**Sus scrofa OXA1L OXA1L mitochondrial inner membrane protein**

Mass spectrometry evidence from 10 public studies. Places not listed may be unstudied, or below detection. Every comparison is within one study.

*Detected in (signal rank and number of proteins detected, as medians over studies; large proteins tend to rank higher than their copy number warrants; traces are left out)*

• anterior pituitary cells: #1200 of 6400 (1 study)
• cecum: #980 of 3500 (1 study)
• proximal colon: #1200 of 3500 (1 study)
• right ventricle: #1600 of 5000 (1 study)
• duodenum: #1500 of 3500 (1 study)
• left ventricle: #2000 of 5000 (1 study)
• pancreatic ductal organoids: #2700 of 8300 (1 study)
• left atrium: #2200 of 5200 (1 study)
• ileum: #1700 of 3300 (1 study)
• granulosa cells: #1900 of 3700 (2 studies, 1800 to 1900)
• jejunum: #1800 of 3500 (1 study)
• pancreas: #2500 of 6000 (1 study)
• right atrium: #2400 of 5200 (1 study)
• stomach pylorus: #1900 of 3000 (1 study)
• distal colon: #2000 of 3200 (1 study)
• kidney: #2300 of 3300 (1 study)
• liver: #3600 of 5600 (1 study)
• longissimus dorsi muscle: #3400 of 5100 (1 study)